# CAPRIN1, Caprin-1 in Homo sapiens [Q14444] (entries 1 to 290 of 1163)

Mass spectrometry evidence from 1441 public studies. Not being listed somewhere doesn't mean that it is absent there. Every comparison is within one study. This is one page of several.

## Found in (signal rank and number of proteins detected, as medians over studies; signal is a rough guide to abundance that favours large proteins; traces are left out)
BeWo b30 cells | #140 of 4000 (1 study)
pericytes (Homo sapiens with Severe acute respiratory syndrome coronavirus 2) | #210 of 6500 (1 study)
HUVEC-CS cells | #210 of 5900 (1 study)
pericytes (Homo sapiens with Human immunodeficiency virus 1 with Severe acute respiratory syndrome coronavirus 2) | #230 of 6500 (1 study)
anterior lens capsule | #220 of 5500 (1 study)
lymphoma cell lines | #290 of 9100 (1 study)
SKOV3-IP1 cells | #250 of 6300 (1 study)
NLF cells | #200 of 3600 (1 study)
Mast97 cells | #320 of 8700 (1 study)
Flp-In 293 cells | #300 of 7700 (1 study)
hematopoietic stem cells | #200 of 3500 (1 study)
NBL-S cells | #210 of 3900 (1 study)
astrocytes (Homo sapiens with Human immunodeficiency virus 1 with Severe acute respiratory syndrome coronavirus 2) | #260 of 5600 (1 study)
BLM cells | #310 of 7700 (1 study)
giant cell tumor of bone cells | #290 of 7000 (1 study)
HGEK-16 gingival keratinocytes | #200 of 3100 (1 study)
HCT-15 cells | #280 of 5900 (2 studies, 130 to 430)
astrocytes (Homo sapiens with Severe acute respiratory syndrome coronavirus 2) | #280 of 5600 (1 study)
HGEK-16 gingival keratinocytes (Homo sapiens with Aggregatibacter aphrophilus with Aggregatibacter actinomycetemcomitans) | #220 of 3300 (1 study)
SK-MEL-147 cells | #330 of 8000 (1 study)
frontal lobe | #200 of 3000 (1 study)
TIG-3 cells | #310 of 6700 (1 study)
osteosarcoma cells | #330 of 7100 (1 study)
colon cancer cells | #310 of 6100 (1 study)
1321N1 cells | #410 of 11000 (1 study)
SW1990 cells | #330 of 7000 (1 study)
neurons | #300 of 5800 (1 study)
SK-MEL-239 cells | #270 of 4700 (1 study)
KM12C cells | #330 of 6800 (1 study)
ERα-CALUX cells | #270 of 4700 (1 study)
double-positive cells | #310 of 5800 (1 study)
MAST109 cells | #380 of 8700 (1 study)
HMC3 cells | #370 of 8100 (2 studies, 290 to 450)
MDA-MB-436 cells | #170 of 1600 (1 study)
U1 cells (Homo sapiens with Human immunodeficiency virus 1) | #340 of 6400 (1 study)
EGI-1 cells | #320 of 5800 (1 study)
HGEK-16 gingival keratinocytes (Homo sapiens with Aggregatibacter aphrophilus) | #250 of 3300 (1 study)
metastatic pancreatic ductal adenocarcinoma tumor | #360 of 7000 (1 study)
OECM-1 cells | #360 of 6700 (1 study)
293T cells (Homo sapiens with Severe acute respiratory syndrome coronavirus 2) | #380 of 7600 (1 study)
HAP1 cells | #370 of 7000 (12 studies, middle half 320 to 480)
Ewing sarcoma cells | #380 of 7300 (1 study)
Mono-Mac-6 cells | #350 of 6000 (1 study)
MM6 cells | #350 of 5900 (1 study)
LS1034 cells | #400 of 7900 (1 study)
hTERT RPE-1 cells | #380 of 7100 (3 studies, 320 to 620)
A673 cells | #350 of 5900 (2 studies, 140 to 560)
VL-17A cells | #360 of 6100 (1 study)
QBI-293 cells | #380 of 7000 (1 study)
THP-1 macrophages (Homo sapiens with Vaccinia virus) | #400 of 7200 (1 study)
LS180 cells | #490 of 11000 (1 study)
embryoid bodies | #400 of 7200 (1 study)
Flp-In T-REx 293 cells | #430 of 8300 (1 study)
stem cell-derived cerebral organoids | #360 of 5600 (1 study)
1BR3-hTERT cells | #410 of 7400 (1 study)
SU.86.86 cells | #430 of 7900 (1 study)
breast cell lines | #230 of 2300 (1 study)
K029A cells | #390 of 6600 (1 study)
HEK293A cells | #320 of 4400 (1 study)
Patu-T cells | #260 of 2800 (1 study)
neuroblastoma cells | #190 of 1600 (3 studies, 190 to 580)
MDA-MB-468 cells | #370 of 5600 (5 studies, 270 to 600)
H9 embryonic stem cells | #330 of 4600 (1 study)
cancer cell lines | #410 of 6900 (2 studies, 400 to 430)
HT-29 cells | #420 of 7100 (6 studies, 290 to 1000)
luminal progenitor cells | #380 of 5800 (1 study)
T-ALL cells | #350 of 4800 (2 studies, 320 to 370)
T-REx-293 cells | #420 of 7100 (2 studies, 350 to 490)
induced pluripotent stem cells | #420 of 7000 (20 studies, middle half 350 to 550)
SW480 cells | #400 of 6500 (9 studies, middle half 360 to 450)
HEK293 Flp-In cells | #460 of 8400 (1 study)
OE33 cells | #350 of 4600 (2 studies, 250 to 450)
gastric cancer cell lines | #450 of 7500 (1 study)
KM12SM cells | #420 of 6700 (1 study)
HEK293T cells (Homo sapiens with Human immunodeficiency virus 1) | #150 of 800 (1 study)
A549-ACE2 cells | #400 of 5700 (3 studies, 390 to 830)
testis | #400 of 5700 (1 study)
A431/CCKBR cells | #320 of 3500 (1 study)
OCI-AML5 cells | #410 of 5900 (1 study)
SNU-423 cells | #440 of 6600 (1 study)
WM239A cells | #460 of 7200 (1 study)
A431 cells | #430 of 6200 (4 studies, 320 to 880)
osteoblasts | #460 of 7100 (1 study)
SUM159PT cells | #410 of 5600 (6 studies, 170 to 950)
A1847 cells | #370 of 4400 (1 study)
HBEC3-KT cells | #380 of 4600 (1 study)
MD55A3 cells | #490 of 7700 (1 study)
pluripotent stem cells | #420 of 5600 (1 study)
NT2 cells | #440 of 6100 (2 studies, 340 to 530)
NCI-H1650 cells | #320 of 3300 (1 study)
pericytes | #450 of 6500 (1 study)
glioma stem cells | #470 of 7000 (3 studies, 270 to 490)
Ewing sarcoma xenograft tumors (Homo sapiens with Mus musculus) | #420 of 5600 (1 study)
bone marrow mesenchymal stem cells | #420 of 5500 (2 studies, 280 to 560)
SW620 cells | #400 of 5000 (6 studies, 310 to 510)
Jurkat cells | #420 of 5600 (19 studies, middle half 350 to 660)
LS174T cells | #390 of 4700 (2 studies, 380 to 400)
WPMY-1 cells | #320 of 3100 (1 study)
A375R cells | #430 of 5600 (1 study)
bone marrow stromal stem cells | #350 of 3700 (1 study)
HCT116 cells | #410 of 5100 (34 studies, middle half 320 to 560)
trophectoderm-like cells | #540 of 8600 (1 study)
neural stem cells | #530 of 8400 (2 studies, 440 to 620)
LNCaP AI cells | #490 of 6700 (1 study)
LP-1 cells | #540 of 8100 (1 study)
SCC13 cells | #390 of 4400 (1 study)
SK-N-BE(2) cells | #490 of 6600 (2 studies, 420 to 550)
hESC-derived organoids | #510 of 7200 (1 study)
U251 cells | #440 of 5400 (3 studies, 410 to 610)
A-498 cells | #440 of 5300 (2 studies, 360 to 520)
PLB-985 cells | #460 of 5900 (1 study)
embryonic stem cells | #510 of 7100 (6 studies, 320 to 780)
GP2d cells | #480 of 6200 (1 study)
H1975 cells | #340 of 3000 (1 study)
A549-ACE2 cells (Homo sapiens with Severe acute respiratory syndrome coronavirus 2) | #460 of 5700 (3 studies, 400 to 790)
SeAx cells | #360 of 3500 (1 study)
LM3 cells | #450 of 5300 (1 study)
MCF7 and T47D cells | #530 of 7400 (1 study)
OVCAR-3 cells | #530 of 7300 (3 studies, 190 to 1100)
tumor pericytes | #460 of 5600 (1 study)
dermal microvascular endothelial cells | #510 of 6700 (2 studies, 440 to 580)
SNU-C5 cells (Homo sapiens with Escherichia coli) | #600 of 9100 (1 study)
HPNE cells | #440 of 4900 (1 study)
SNU-C5 cells | #560 of 8000 (1 study)
KG-1 cells | #490 of 6000 (1 study)
KCNR cells | #600 of 8700 (1 study)
SK-MEL-2 cells | #520 of 6600 (1 study)
pancreatic cancer cell lines | #380 of 3500 (1 study)
BJ-5ta cells | #520 of 6400 (1 study)
MOLT-16 cells | #380 of 3400 (1 study)
KG-1a cells | #500 of 6000 (1 study)
trophectoderm stem cells | #360 of 3000 (1 study)
DAOY cells | #500 of 5900 (2 studies, 390 to 620)
OPM-2 cells | #590 of 8100 (1 study)
BT-474 cells | #500 of 5800 (4 studies, 350 to 1400)
SD-1 cells | #500 of 5700 (1 study)
K562 cells | #510 of 5900 (23 studies, middle half 350 to 760)
HL-60 cells | #450 of 4600 (6 studies, 190 to 740)
SKM-1 cells | #520 of 6000 (1 study)
MOLM-13 cells | #470 of 4800 (4 studies, 280 to 830)
MOLT-4 cells | #500 of 5600 (2 studies, 480 to 520)
THP-1 cells (Homo sapiens with Semliki Forest virus) | #470 of 4900 (1 study)
HFFF2 cells (Homo sapiens with Human betaherpesvirus 5) | #560 of 6800 (1 study)
Hep3B2.1-7 cells | #550 of 6600 (1 study)
WM-266-4 cells | #340 of 2500 (1 study)
HT-1080 cells | #480 of 5000 (5 studies, 400 to 880)
iPSC-derived midbrain progenitor cells | #560 of 6700 (1 study)
HFFF-TERT fibroblasts (Homo sapiens with Vaccinia virus) | #570 of 6900 (2 studies, 360 to 780)
iPSC-derived neural cells | #630 of 8300 (1 study)
RS4;11 cells | #520 of 5800 (1 study)
KM12L4a cells | #520 of 5600 (1 study)
143B cells | #460 of 4500 (1 study)
CCRF-CEM cells | #420 of 3600 (1 study)
iPSC-derived cardiomyocyte differentiation culture | #460 of 4400 (1 study)
Panc-1 cells | #510 of 5300 (9 studies, middle half 460 to 680)
Calu-3 cells | #600 of 7400 (2 studies, 520 to 680)
transplanted colon organoids | #480 of 4700 (1 study)
NALM-6 cells | #630 of 8100 (1 study)
A549 cells | #550 of 6200 (32 studies, middle half 460 to 660)
H1792 cells | #380 of 2900 (1 study)
Ramos cells | #470 of 4500 (5 studies, 350 to 640)
AGS cells | #510 of 5300 (3 studies, 360 to 710)
RD cells | #620 of 7700 (2 studies, 510 to 740)
Panc 10.05 cells | #530 of 5500 (1 study)
SK-N-BE(2) cells (Homo sapiens with Human alphaherpesvirus 3) | #540 of 5600 (1 study)
iPSC-derived neuronal cells | #630 of 7600 (1 study)
MV4-11 cells | #570 of 6300 (6 studies, 230 to 720)
SIG-M5 cells | #550 of 5800 (1 study)
EA.hy926 cells | #640 of 7900 (2 studies, 450 to 840)
neural progenitor cells | #460 of 4000 (6 studies, 200 to 660)
LUHMES cells | #500 of 4700 (2 studies, 160 to 840)
C-28/I2 cells | #450 of 3800 (1 study)
Huh7 cells | #590 of 6500 (14 studies, middle half 440 to 910)
MNT-1 cells | #560 of 5800 (2 studies, 340 to 770)
DLD-1 cells | #450 of 3800 (9 studies, middle half 390 to 510)
U937 cells | #540 of 5400 (6 studies, 320 to 830)
293T cells | #540 of 5400 (2 studies, 370 to 710)
EOL-1 cells | #570 of 5900 (1 study)
NCI-H1568 cells | #630 of 7200 (1 study)
HaCaT cells (Homo sapiens with Human alphaherpesvirus 1) | #560 of 5800 (1 study)
HFFF-TERT fibroblasts | #620 of 6900 (2 studies, 390 to 850)
KM12 cells | #550 of 5500 (2 studies, 330 to 780)
A375 cells | #560 of 5600 (16 studies, middle half 420 to 680)
DKFZ-BT40 cells | #560 of 5600 (1 study)
JeKo-1 cells | #560 of 5500 (1 study)
OCI-AML2 cells | #550 of 5200 (2 studies, 480 to 620)
AC16 cells | #610 of 6500 (2 studies, 580 to 640)
cholangiocytes | #660 of 7500 (1 study)
THP-1 cells | #510 of 4400 (19 studies, middle half 370 to 840)
HLE-B3 cells | #520 of 4600 (1 study)
cultured cancer cells | #700 of 8300 (1 study)
RERF-LC-KJ cells | #440 of 3300 (1 study)
AC16 cells (Homo sapiens with Severe acute respiratory syndrome coronavirus 2) | #500 of 4400 (1 study)
SCC61 cells | #440 of 3300 (1 study)
Huh7 xenograft tumor (Homo sapiens with Mus musculus) | #510 of 4400 (1 study)
dental pulp stem cells | #510 of 4400 (1 study)
iPSC-derived astrocytes (Homo sapiens with JC polyomavirus) | #670 of 7600 (1 study)
colon goblet cells | #640 of 6800 (1 study)
Ishikawa cells | #570 of 5400 (2 studies)
neural stem cell spheroids | #400 of 2600 (1 study)
Calu-3 cells (Homo sapiens with Severe acute respiratory syndrome coronavirus 2) | #680 of 7400 (4 studies, 590 to 1300)
A549 cells (Homo sapiens with Influenza A virus) | #660 of 7100 (4 studies, 440 to 900)
liver sinusoidal endothelial cells | #650 of 6800 (1 study)
MUTZ-3 cells | #510 of 4200 (1 study)
skin-derived mast cells | #510 of 4100 (1 study)
ABC-1 cells | #460 of 3300 (1 study)
SH-SY5Y cells | #670 of 7100 (16 studies, middle half 530 to 900)
fibroblasts (Homo sapiens with Murine respirovirus) | #680 of 7300 (1 study)
HEK293T cells | #560 of 4900 (49 studies, middle half 410 to 680)
prostate cancer cells | #540 of 4500 (4 studies, 91 to 940)
OCI-AML3 cells | #530 of 4300 (3 studies, 500 to 840)
iPSC-derived dopaminergic neurons | #750 of 8800 (1 study)
PL-21 cells | #610 of 5700 (1 study)
ACHN cells | #470 of 3400 (1 study)
OMM2.5 cells | #470 of 3400 (1 study)
pancreatic duct-like organoids | #580 of 5200 (2 studies, 400 to 770)
LM2 cells | #700 of 7400 (1 study)
WaGa cells (Homo sapiens with Merkel cell polyomavirus) | #530 of 4200 (1 study)
UT-7 cells | #620 of 5900 (1 study)
LN-229 cells | #440 of 2900 (1 study)
HEK293 cells | #600 of 5400 (53 studies, middle half 410 to 760)
Huh7 cells (Homo sapiens with MERS coronavirus) | #680 of 6900 (1 study)
HFF-1 cells | #560 of 4700 (4 studies, 520 to 710)
MDA-MB-231 cells | #530 of 4100 (40 studies, middle half 420 to 720)
Expi293F cells | #480 of 3400 (1 study)
HSB-2 cells | #470 of 3300 (1 study)
MO3.13 cells | #350 of 1800 (4 studies, 310 to 720)
HGEK-16 gingival keratinocytes (Homo sapiens with Aggregatibacter actinomycetemcomitans) | #480 of 3300 (1 study)
kidney endothelial cells | #760 of 8500 (1 study)
glioblastoma stem cells | #450 of 2900 (2 studies)
H441 cells | #720 of 7600 (3 studies, 660 to 1400)
OV81.2 cells | #700 of 7200 (1 study)
N/TERT keratinocytes | #570 of 4700 (1 study)
MelJuSo cells | #590 of 5000 (2 studies, 580 to 600)
brain endothelial cells | #770 of 8500 (1 study)
endothelial colony forming cells | #760 of 8300 (1 study)
SK-BR-3 cells | #620 of 5600 (3 studies, 370 to 1500)
H4 cells | #600 of 5100 (1 study)
KYSE-270 cells | #760 of 8300 (1 study)
PEER cells | #490 of 3400 (1 study)
LPS141 cells | #690 of 6600 (1 study)
BT40 cells | #580 of 4600 (1 study)
Huh7 cells (Homo sapiens with Severe acute respiratory syndrome coronavirus 2) | #650 of 5900 (2 studies, 640 to 670)
MM.1S cells | #640 of 5600 (8 studies, middle half 590 to 920)
MEL202 R625G-DEG cells | #760 of 7900 (1 study)
bladder cancer cell lines | #600 of 4900 (1 study)
cervical squamous cell carcinoma cells | #680 of 6300 (1 study)
fibroblasts | #650 of 5700 (6 studies, 440 to 1100)
cancer-associated fibroblasts | #700 of 6700 (2 studies, 570 to 840)
skin fibroblasts | #550 of 4100 (9 studies, middle half 540 to 840)
A2780 cells | #670 of 6100 (4 studies, 550 to 1100)
ALL-SIL cells | #490 of 3300 (1 study)
MFM223 and MDA-MB-231 cells | #720 of 6900 (1 study)
mesenchymal stem cells | #600 of 4800 (4 studies, 310 to 780)
N/TERT-1 keratinocytes | #720 of 6900 (1 study)
IMR-90 cells | #750 of 7500 (1 study)
MRC-5 cells | #600 of 4700 (2 studies, 280 to 910)
H460 cells | #600 of 4800 (2 studies, 310 to 890)
NB1 cells | #800 of 8300 (2 studies, 550 to 1000)
ChiPS4 cells | #540 of 3900 (1 study)
LOUCY cells | #530 of 3600 (1 study)
KMS-34 cells | #600 of 4700 (1 study)
Caco-2 cells (Homo sapiens with Severe acute respiratory syndrome coronavirus 2) | #620 of 5100 (4 studies, 420 to 860)
A549 cells (Homo sapiens with Influenza B virus) | #640 of 5300 (1 study)
brain organoids (Homo sapiens with Oropouche virus) | #640 of 5200 (1 study)
Caco-2 cells | #610 of 4900 (6 studies, 190 to 2100)
QH cells | #520 of 3500 (1 study)
HEK293T cells (Homo sapiens with Human immunodeficiency virus 2) | #250 of 820 (1 study)
KARPAS-45 cells | #510 of 3400 (1 study)
SK-N-SH cells (Homo sapiens with Severe acute respiratory syndrome coronavirus 2) | #600 of 4600 (1 study)
IMR-32 cells | #500 of 3200 (1 study)
hCMEC/D3 cells | #650 of 5500 (2 studies, 480 to 830)
AML cells | #670 of 5800 (4 studies, 280 to 1400)
H1299 cells | #760 of 7300 (3 studies, 640 to 1100)
triple-negative breast cancer cells | #420 of 2300 (1 study)
RKO cells | #650 of 5200 (9 studies, middle half 490 to 800)
adipose-derived stem cells | #500 of 3100 (1 study)
VCaP cells | #710 of 6300 (2 studies, 560 to 860)
NCH82 cells | #460 of 2600 (1 study)
naive pluripotent stem cells | #590 of 4300 (1 study)
T47D cells | #580 of 4300 (8 studies, middle half 320 to 720)
ME-1 cells | #680 of 5800 (1 study)
pancreatic stellate cells | #460 of 2600 (2 studies, 450 to 470)
A549 cells (Homo sapiens with Severe acute respiratory syndrome coronavirus 2) | #570 of 4100 (4 studies, 510 to 750)
NCI-H1975 cells | #670 of 5500 (2 studies, 460 to 870)
pluripotent stem cell-derived neurons | #580 of 4100 (1 study)
U2OS cells | #630 of 4800 (20 studies, middle half 470 to 820)
BT-20 cells | #700 of 6000 (2 studies, 580 to 820)
RPTEC/TERT1 cells | #520 of 3300 (2 studies, 470 to 580)
A549-hACE2 cells | #740 of 6700 (1 study)